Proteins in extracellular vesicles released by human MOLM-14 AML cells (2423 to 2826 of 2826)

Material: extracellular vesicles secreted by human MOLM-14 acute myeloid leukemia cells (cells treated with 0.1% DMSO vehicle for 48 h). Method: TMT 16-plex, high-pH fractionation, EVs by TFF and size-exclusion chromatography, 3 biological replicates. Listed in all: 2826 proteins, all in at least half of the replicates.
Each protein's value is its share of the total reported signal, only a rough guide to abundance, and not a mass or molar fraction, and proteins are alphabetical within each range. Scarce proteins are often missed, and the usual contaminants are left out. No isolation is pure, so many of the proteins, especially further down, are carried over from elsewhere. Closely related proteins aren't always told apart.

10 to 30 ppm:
ABHD12 (Lysophosphatidylserine lipase ABHD12); ADPRS (ADP-ribosylhydrolase ARH3); AKR1D1 (Aldo-keto reductase family 1 member D1); AOC3/AOC2 (Amine oxidase [copper-containing] 3); APLP2/APP (Amyloid beta precursor like protein 2); APOBR (Apolipoprotein B receptor); AQP1 (Aquaporin-1); ARHGAP25 (Rho GTPase-activating protein 25); ARHGAP30 (Rho GTPase-activating protein 30); ARMC8 (Armadillo repeat-containing protein 8); ASAH1 (Acid ceramidase); ASAP1 (Arf-GAP with SH3 domain, ANK repeat and PH domain-containing protein 1); ASH2L (Set1/Ash2 histone methyltransferase complex subunit ASH2); ATL2 (Atlastin-2); ATP6V0A2 (V-type proton ATPase 116 kDa subunit a 2); AZGP1 (Zinc-alpha-2-glycoprotein); BIRC6 (Dual E2 ubiquitin-conjugating enzyme/E3 ubiquitin-protein ligase BIRC6); CDC23 (Cell division cycle protein 23 homolog); CDK5 (Cyclin-dependent kinase 5); CELF2 (CUGBP Elav-like family member 2); CHID1 (Chitinase domain-containing protein 1); CLPB (Mitochondrial disaggregase); CLU (Clusterin); CMTM7 (CKLF-like MARVEL transmembrane domain-containing protein 7); CNNM4/CNNM2 (Metal transporter CNNM4); CNR2 (Cannabinoid receptor 2); COPS7B (COP9 signalosome complex subunit 7b).
CPSF2 (Cleavage and polyadenylation specificity factor subunit 2); CRYZ (Quinone oxidoreductase); CTBP1 (C-terminal-binding protein 1); CTNNA1/CTNNA2 (Catenin alpha-1); CYTH4 (Cytohesin-4); DCTPP1 (dCTP pyrophosphatase 1); DENND3 (DENN domain-containing protein 3); DHX16 (Pre-mRNA-splicing factor ATP-dependent RNA helicase DHX16); DIS3L2 (DIS3-like exonuclease 2); DLD (Dihydrolipoyl dehydrogenase, mitochondrial); DNM3 (Dynamin-3); DOCK4 (Dedicator of cytokinesis protein 4); DPYSL3 (Dihydropyrimidinase-related protein 3); EIF4B (Eukaryotic translation initiation factor 4B); EIPR1 (EARP and GARP complex-interacting protein 1); ELP5 (Elongator complex protein 5); EMD (Emerin); ERO1A (ERO1-like protein alpha); EXOC5 (Exocyst complex component 5); EXOC8 (Exocyst complex component 8); GALT (Galactose-1-phosphate uridylyltransferase); GGPS1 (Geranylgeranyl pyrophosphate synthase); GNPDA1 (Glucosamine-6-phosphate deaminase 1); GPC1 (Glypican-1); GSDMA (Gasdermin-A); HEXA (Beta-hexosaminidase subunit alpha); HIF1AN (Hypoxia-inducible factor 1-alpha inhibitor).
HK1 (Hexokinase-1); IFNGR1 (Interferon gamma receptor 1); IPO11 (Importin-11); ISOC1 (Isochorismatase domain-containing protein 1); KIF21B/KIF21A/KIF27/… (Kinesin-like protein KIF21B); KPNA1 (Importin subunit alpha-5); LAMA2 (Laminin subunit alpha-2); LDLR (Low-density lipoprotein receptor); LLGL1 (Lethal(2) giant larvae protein homolog 1); LNX2 (Ligand of Numb protein X 2); LPCAT3 (Lysophospholipid acyltransferase 5); LY9 (T-lymphocyte surface antigen Ly-9); LYST (Lysosomal-trafficking regulator); LZTFL1 (Leucine zipper transcription factor-like protein 1); MAP2K2 (Dual specificity mitogen-activated protein kinase kinase 2); MAP4K5 (Mitogen-activated protein kinase kinase kinase kinase 5); MAPK3 (Mitogen-activated protein kinase 3); MFSD1 (Lysosomal dipeptide transporter MFSD1); MICALL2 (MICAL-like protein 2); MLC1 (Membrane protein MLC1); MPO (Myeloperoxidase); MTR (Methionine synthase); NBEA (Neurobeachin); NELFB (Negative elongation factor B); NIF3L1 (NIF3-like protein 1); NOP2 (28S rRNA (cytosine(4447)-C(5))-methyltransferase); NOTCH2 (Neurogenic locus notch homolog protein 2).
NTMT1 (N-terminal Xaa-Pro-Lys N-methyltransferase 1); NTPCR (Cancer-related nucleoside-triphosphatase); NUCKS1 (Nuclear ubiquitous casein and cyclin-dependent kinase substrate 1); NUDT18 (8-oxo-dGDP phosphatase NUDT18); NUP107 (Nuclear pore complex protein Nup107); NUP54 (Nucleoporin p54); OARD1 (ADP-ribose glycohydrolase OARD1); OPLAH (5-oxoprolinase); PAH (Phenylalanine-4-hydroxylase); PAPOLA/PAPOLB (Poly(A) polymerase alpha); PHYHD1 (Phytanoyl-CoA dioxygenase domain-containing protein 1); PIK3C3 (Phosphatidylinositol 3-kinase catalytic subunit type 3); PIR (Pirin); PLCG1 (1-phosphatidylinositol 4,5-bisphosphate phosphodiesterase gamma-1); PNN (Pinin); POLD2 (DNA polymerase delta subunit 2); PPP2CB (Serine/threonine-protein phosphatase 2A catalytic subunit beta isoform); PPP2R1B (Serine/threonine-protein phosphatase 2A 65 kDa regulatory subunit A beta isoform); PSMD4 (26S proteasome non-ATPase regulatory subunit 4); PTPRD (Receptor-type tyrosine-protein phosphatase delta); PVR (Poliovirus receptor); RAB20 (Ras-related protein Rab-20); RAB29 (Ras-related protein Rab-7L1); RABGGTB (Geranylgeranyl transferase type-2 subunit beta); RAD23A (UV excision repair protein RAD23 homolog A); RBM39 (RNA-binding protein 39); RCN1 (Reticulocalbin-1).
RPTOR (Regulatory-associated protein of mTOR); RRM2B (Ribonucleoside-diphosphate reductase subunit M2 B); RRP12 (RRP12-like protein); RTN4RL2 (Reticulon-4 receptor-like 2); SCRN2 (Secernin-2); SCYL1 (N-terminal kinase-like protein); SEC16A (Protein transport protein Sec16A); SEC61B (Protein transport protein Sec61 subunit beta); SEMA3A (Semaphorin-3A); SEMA3G (Semaphorin-3G); SEPHS1 (Selenide, water dikinase 1); SKIC3 (Superkiller complex protein 3); SLC39A6 (Zinc transporter ZIP6); SPART (Spartin); SPRY2 (Protein sprouty homolog 2); SRPK1 (SRSF protein kinase 1); STAM2 (Signal transducing adapter molecule 2); SUPT5H (Transcription elongation factor SPT5); TDRD7 (Tudor domain-containing protein 7); THOC1 (THO complex subunit 1); THUMPD1 (THUMP domain-containing protein 1); TIGAR (Fructose-2,6-bisphosphatase TIGAR); TMX3 (Protein disulfide-isomerase TMX3); TNFRSF10B (Tumor necrosis factor receptor superfamily member 10B); TRAPPC2L (Trafficking protein particle complex subunit 2-like protein); TRIP13 (Pachytene checkpoint protein 2 homolog); TRNT1 (CCA tRNA nucleotidyltransferase 1, mitochondrial).
TUBGCP4 (Gamma-tubulin complex component 4); UBE2O ((E3-independent) E2 ubiquitin-conjugating enzyme); UCHL3 (Ubiquitin carboxyl-terminal hydrolase isozyme L3); ULBP3/ULBP1 (UL16-binding protein 3); UROC1 (Urocanate hydratase); VAV3 (Guanine nucleotide exchange factor VAV3); VPS35L (VPS35 endosomal protein-sorting factor-like); VPS51 (Vacuolar protein sorting-associated protein 51 homolog); WDR5 (WD repeat-containing protein 5); ZFR (Zinc finger RNA-binding protein); ZNF207 (BUB3-interacting and GLEBS motif-containing protein ZNF207); ZRANB2 (Zinc finger Ran-binding domain-containing protein 2).

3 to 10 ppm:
ABHD17A (Alpha/beta hydrolase domain-containing protein 17A); ACTR1B (Beta-centractin); ADIPOR1 (Adiponectin receptor protein 1); AKR7A3 (Aldo-keto reductase family 7 member A3); AKT1 (RAC-alpha serine/threonine-protein kinase); ALG1 (Chitobiosyldiphosphodolichol beta-mannosyltransferase); ALG5 (Dolichyl-phosphate beta-glucosyltransferase); ANGPTL2/ANGPTL6 (Angiopoietin-related protein 2); ANKHD1 (Ankyrin repeat and KH domain-containing protein 1); AP1G2 (AP-1 complex subunit gamma-like 2); AP3M1 (AP-3 complex subunit mu-1); APIP (Methylthioribulose-1-phosphate dehydratase); ARHGAP27 (Rho GTPase-activating protein 27); ARHGEF18 (Rho guanine nucleotide exchange factor 18); ARIH2 (E3 ubiquitin-protein ligase ARIH2); ARL15 (ADP-ribosylation factor-like protein 15); ATG9A (Autophagy-related protein 9A); ATP2A3 (Sarcoplasmic/endoplasmic reticulum calcium ATPase 3); ATRN/ATRNL1 (Attractin); BAG1 (BAG family molecular chaperone regulator 1).
BAIAP2 (BAR/IMD domain-containing adapter protein 2); BCLAF1 (Bcl-2-associated transcription factor 1); BTN3A1/BTN3A3/BTN3A2 (Butyrophilin subfamily 3 member A1); CBX5 (Chromobox protein homolog 5); CCM2 (Cerebral cavernous malformations 2 protein); CDC123 (Translation initiation factor eIF2 assembly protein); CDC16 (Cell division cycle protein 16 homolog); CDK5RAP3 (CDK5 regulatory subunit-associated protein 3); CDKN2AIP (CDKN2A-interacting protein); CHL1 (Neural cell adhesion molecule L1-like protein); CHRAC1 (Chromatin accessibility complex protein 1); CKM (Creatine kinase M-type); CNOT10 (CCR4-NOT transcription complex subunit 10); CNPY2 (Protein canopy homolog 2); COG3 (Conserved oligomeric Golgi complex subunit 3); COPS5 (COP9 signalosome complex subunit 5); CPSF3 (Cleavage and polyadenylation specificity factor subunit 3); CPSF7 (Cleavage and polyadenylation specificity factor subunit 7); CRACR2A (EF-hand calcium-binding domain-containing protein 4B); CSNK1A1/CSNK1A1L (Casein kinase I isoform alpha).
CTR9 (RNA polymerase-associated protein CTR9 homolog); CTSA (Lysosomal protective protein); DACH1 (Dachshund homolog 1); DDAH1 (N(G),N(G)-dimethylarginine dimethylaminohydrolase 1); DDX20 (Probable ATP-dependent RNA helicase DDX20); DEPDC5 (GATOR1 complex protein DEPDC5); DHX29 (ATP-dependent RNA helicase DHX29); DHX36 (ATP-dependent DNA/RNA helicase DHX36); DMBT1 (Scavenger receptor cysteine-rich domain-containing protein DMBT1); DNM1 (Dynamin-1); DOCK5 (Dedicator of cytokinesis protein 5); DPH5 (Diphthine methyl ester synthase); DPP8 (Dipeptidyl peptidase 8); DTNA (Dystrobrevin alpha); ECM1 (Extracellular matrix protein 1); EHBP1L1 (EH domain-binding protein 1-like protein 1); EIF2B2 (Translation initiation factor eIF2B subunit beta); EPHA4 (Ephrin type-A receptor 4); ERCC6L (DNA excision repair protein ERCC-6-like); EXOSC10 (Exosome complex component 10).
FAM114A2 (Protein FAM114A2); FBXO22 (F-box only protein 22); FBXO9 (F-box only protein 9); FBXW11/BTRC (F-box/WD repeat-containing protein 11); FERMT1 (Fermitin family homolog 1); FRG1 (Protein FRG1); GATD1 (Glutamine amidotransferase-like class 1 domain-containing protein 1); GBA1 (Lysosomal acid glucosylceramidase); GET4 (Golgi to ER traffic protein 4 homolog); GGA1 (ADP-ribosylation factor-binding protein GGA1); GM2A (Ganglioside GM2 activator); GOLGA3 (Golgin subfamily A member 3); GPN3 (GPN-loop GTPase 3); GTF2I (General transcription factor II-I); GYPC/CNTNAP2 (Glycophorin-C); HADHA (Trifunctional enzyme subunit alpha, mitochondrial); HDAC3 (Histone deacetylase 3); HEATR1 (HEAT repeat-containing protein 1); HEBP2 (Heme-binding protein 2); HEPH (Hephaestin).
HIKESHI (Protein Hikeshi); HINT3 (Adenosine 5'-monophosphoramidase HINT3); HMCN2 (Hemicentin-2); HPS6 (BLOC-2 complex member HPS6); HSPA4L (Heat shock 70 kDa protein 4L); IGF2BP3 (Insulin-like growth factor 2 mRNA-binding protein 3); KBTBD11 (Kelch repeat and BTB domain-containing protein 11); KLC4 (Kinesin light chain 4); KNTC1 (Kinetochore-associated protein 1); KYAT3 (Kynurenine--oxoglutarate transaminase 3); LAMC1 (Laminin subunit gamma-1); LAMTOR1 (Ragulator complex protein LAMTOR1); LGALS3 (Galectin-3); LILRB3/LILRA6 (Leukocyte immunoglobulin-like receptor subfamily B member 3); LMNB2 (Lamin-B2); LPCAT2 (Lysophosphatidylcholine acyltransferase 2); LRRFIP1 (Leucine-rich repeat flightless-interacting protein 1); LRSAM1 (E3 ubiquitin-protein ligase LRSAM1); LSM14A (Protein LSM14 homolog A); LTN1 (E3 ubiquitin-protein ligase listerin).
MAEA (E3 ubiquitin-protein transferase MAEA); MAMDC2 (MAM domain-containing protein 2); MAN1B1 (Endoplasmic reticulum mannosyl-oligosaccharide 1,2-alpha-mannosidase); MAT1A (S-adenosylmethionine synthase isoform type-1); MNDA (Myeloid cell nuclear differentiation antigen); MPG (DNA-3-methyladenine glycosylase); MRAS (Ras-related protein M-Ras); MRE11 (Double-strand break repair protein MRE11); MVK (Mevalonate kinase); NAXE (NAD(P)H-hydrate epimerase); NBAS (NBAS subunit of NRZ tethering complex); NF1 (Neurofibromin); NMD3 (60S ribosomal export protein NMD3); NME3 (Nucleoside diphosphate kinase 3); NOMO2/NOMO3/NOMO1 (BOS complex subunit NOMO2); NT5C (5'(3')-deoxyribonucleotidase, cytosolic type); NUDT1 (Oxidized purine nucleoside triphosphate hydrolase); NUMB (Protein numb homolog); NUP205 (Nuclear pore complex protein Nup205); NUTF2 (Nuclear transport factor 2).
OAF (Out at first protein homolog); ORAI2 (Protein orai-2); PAN2 (PAN2-PAN3 deadenylation complex catalytic subunit PAN2); PCM1 (Pericentriolar material 1 protein); PDXDC1/PDXDC2P (Pyridoxal-dependent decarboxylase domain-containing protein 1); PELP1 (Proline-, glutamic acid- and leucine-rich protein 1); PFDN4 (Prefoldin subunit 4); PILRA (Paired immunoglobulin-like type 2 receptor alpha); PITPNC1 (Cytoplasmic phosphatidylinositol transfer protein 1); PLS1 (Plastin-1); POF1B (Protein POF1B); POLR2A (DNA-directed RNA polymerase II subunit RPB1); PPL (Periplakin); PPP1R16B (Protein phosphatase 1 regulatory inhibitor subunit 16B); PPP1R21 (Protein phosphatase 1 regulatory subunit 21); PPP2R5E (Serine/threonine-protein phosphatase 2A 56 kDa regulatory subunit epsilon isoform); PPP4R3A (Serine/threonine-protein phosphatase 4 regulatory subunit 3A); PRP4K (Serine/threonine-protein kinase PRP4 homolog); PRPF38A (Pre-mRNA-splicing factor 38A); PRPF40A (Pre-mRNA-processing factor 40 homolog A).
PRPSAP1 (Phosphoribosyl pyrophosphate synthase-associated protein 1); PRPSAP2 (Phosphoribosyl pyrophosphate synthase-associated protein 2); PSMD10 (26S proteasome non-ATPase regulatory subunit 10); PSMG2 (Proteasome assembly chaperone 2); PTER (N-acetyltaurine hydrolase); PYCR3 (Pyrroline-5-carboxylate reductase 3); QSOX2 (Sulfhydryl oxidase 2); RAB6D/RAB6C (Ras-related protein Rab-6D); RALBP1 (RalA-binding protein 1); RANBP3 (Ran-binding protein 3); RBM25 (RNA-binding protein 25); RECK (Reversion-inducing cysteine-rich protein with Kazal motifs); REEP6 (Receptor expression-enhancing protein 6); RFC3 (Replication factor C subunit 3); RIDA (2-iminobutanoate/2-iminopropanoate deaminase); RIN3 (Ras and Rab interactor 3); RNF130 (E3 ubiquitin-protein ligase RNF130); ROBO1 (Roundabout homolog 1); RPAP3 (RNA polymerase II-associated protein 3); RPP30 (Ribonuclease P protein subunit p30).
RPRD1B (Regulation of nuclear pre-mRNA domain-containing protein 1B); RUFY1 (RUN and FYVE domain-containing protein 1); S100A16 (Protein S100-A16); SAFB2 (Scaffold attachment factor B2); SAMSN1 (SAM domain-containing protein SAMSN-1); SCUBE1 (Signal peptide, CUB and EGF-like domain-containing protein 1); SEC24A (Protein transport protein Sec24A); SEMA3F (Semaphorin-3F); SETD3 (Actin-histidine N-methyltransferase); SF3A2 (Splicing factor 3A subunit 2); SF3B6 (Splicing factor 3B subunit 6); SH3BP5L (SH3 domain-binding protein 5-like); SHPK (Sedoheptulokinase); SKIC2 (Superkiller complex protein 2); SLC35F2 (Solute carrier family 35 member F2); SMAD2/SMAD3/SMAD9 (Mothers against decapentaplegic homolog 2); SMARCB1 (SWI/SNF-related matrix-associated actin-dependent regulator of chromatin subfamily B member 1); SMARCC2 (SWI/SNF complex subunit SMARCC2); SNRPB2 (U2 small nuclear ribonucleoprotein B''); SNX12 (Sorting nexin-12).
SRRM2 (Serine/arginine repetitive matrix protein 2); STIM1 (Stromal interaction molecule 1); STX12 (Syntaxin-12); SUN2 (SUN domain-containing protein 2); TAF1L/TAF1 (Transcription initiation factor TFIID subunit 1-like); TAX1BP3 (Tax1-binding protein 3); TBC1D2B (TBC1 domain family member 2B); TBC1D9B (TBC1 domain family member 9B); TBL3 (Transducin beta-like protein 3); TCERG1 (Transcription elongation regulator 1); TDP2 (Tyrosyl-DNA phosphodiesterase 2); TEP1 (Telomerase protein component 1); TFCP2/TFCP2L1 (Alpha-globin transcription factor CP2); THYN1 (Thymocyte nuclear protein 1); TMEM230 (Transmembrane protein 230); TMT1A (Thiol S-methyltransferase TMT1A); TOMM20 (Mitochondrial import receptor subunit TOM20 homolog); TOMM34 (Mitochondrial import receptor subunit TOM34); TRAPPC11 (Trafficking protein particle complex subunit 11); TRAPPC9 (Trafficking protein particle complex subunit 9).
TRIM21 (E3 ubiquitin-protein ligase TRIM21); TRIM56 (E3 ubiquitin-protein ligase TRIM56); TRMT112 (Multifunctional methyltransferase subunit TRM112-like protein); TRRAP (Transformation/transcription domain-associated protein); TTC27 (Tetratricopeptide repeat protein 27); TTC39C (Tetratricopeptide repeat protein 39C); UBA5 (Ubiquitin-like modifier-activating enzyme 5); UBE3A (Ubiquitin-protein ligase E3A); UBE4A (Ubiquitin conjugation factor E4 A); UBR1 (E3 ubiquitin-protein ligase UBR1); UBR2 (E3 ubiquitin-protein ligase UBR2); UBXN1 (UBX domain-containing protein 1); UNC119B (Protein unc-119 homolog B); USP11 (Ubiquitin carboxyl-terminal hydrolase 11); VPS13A (Intermembrane lipid transfer protein VPS13A); VPS41 (Vacuolar protein sorting-associated protein 41 homolog); WASF1 (Actin-binding protein WASF1); WASHC1/WASH6P/WASH3P/… (WASH complex subunit 1); WDR12 (Ribosome biogenesis protein WDR12); WDR20 (WD repeat-containing protein 20).
WWP2 (NEDD4-like E3 ubiquitin-protein ligase WWP2); ZW10 (Centromere/kinetochore protein zw10 homolog).

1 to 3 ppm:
ARHGAP26 (Rho GTPase-activating protein 26); ASCC2 (Activating signal cointegrator 1 complex subunit 2); ATG5 (Autophagy protein 5); CCDC124 (Coiled-coil domain-containing protein 124); CDH15 (Cadherin-15); CFL2 (Cofilin-2); DERL2 (Derlin-2); DNAAF5 (Dynein axonemal assembly factor 5); EFL1 (Elongation factor-like GTPase 1); EVA1B (Protein eva-1 homolog B); FLNC (Filamin-C); FMR1 (Fragile X messenger ribonucleoprotein 1); GDAP2 (Ganglioside-induced differentiation-associated protein 2); GNPTG (N-acetylglucosamine-1-phosphotransferase subunit gamma); GUCY1B1 (Guanylate cyclase soluble subunit beta-1); HEATR5B (HEAT repeat-containing protein 5B); HECTD3 (E3 ubiquitin-protein ligase HECTD3); IPO8 (Importin-8).
LRBA (Lipopolysaccharide-responsive and beige-like anchor protein); MAP4K2 (Mitogen-activated protein kinase kinase kinase kinase 2); NSL1 (Kinetochore-associated protein NSL1 homolog); PAXX (Protein PAXX); PDE6D (Retinal rod rhodopsin-sensitive cGMP 3',5'-cyclic phosphodiesterase subunit delta); PLEKHA5 (Pleckstrin homology domain-containing family A member 5); POLA1 (DNA polymerase alpha catalytic subunit); PPIL3 (Peptidyl-prolyl cis-trans isomerase-like 3); RAB37 (Ras-related protein Rab-37); REL (Proto-oncogene c-Rel); STRN3 (Striatin-3); TECPR1 (Tectonin beta-propeller repeat-containing protein 1); TTC4 (Tetratricopeptide repeat protein 4); USP47 (Ubiquitin carboxyl-terminal hydrolase 47).

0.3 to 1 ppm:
ATG4B (Cysteine protease ATG4B); DMAP1 (DNA methyltransferase 1-associated protein 1); SNX9 (Sorting nexin-9).